Title: BCL2 like 13 (BCL2L13) in Bos taurus

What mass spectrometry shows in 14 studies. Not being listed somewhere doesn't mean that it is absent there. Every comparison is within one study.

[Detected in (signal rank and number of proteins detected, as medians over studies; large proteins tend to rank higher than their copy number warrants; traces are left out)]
* granulosa cells | #140 of 4100 (1 study)
* submandibular gland | #220 of 3100 (1 study)
* 4-6 cell embryo | #440 of 1600 (1 study)
* embryo | #500 of 1700 (1 study)
* 8-12 cell embryo | #510 of 1600 (1 study)
* kidney | #930 of 5200 (1 study)
* testis | #1000 of 4400 (1 study)
* blastocyst | #930 of 2200 (2 studies, 910 to 940)
* sperm | #950 of 2100 (2 studies, 670 to 1200)
* rumen epithelium | #1200 of 3000 (1 study)
* anterior pituitary | #2400 of 3800 (1 study)

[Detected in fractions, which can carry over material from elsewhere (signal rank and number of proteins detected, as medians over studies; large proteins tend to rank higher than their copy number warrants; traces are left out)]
* heart, mitochondria | #260 of 3500 (1 study)

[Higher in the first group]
* corpus luteum of German Fleckvieh dairy cows; estrous cycle day 8-12 vs day 5-7: 2.2x (n=8)

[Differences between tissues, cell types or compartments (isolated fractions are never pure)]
* insoluble fraction of lens cortex fiber cells from bovine lenses; outer cortex region 2 vs inner cortex: 12x higher (n=4)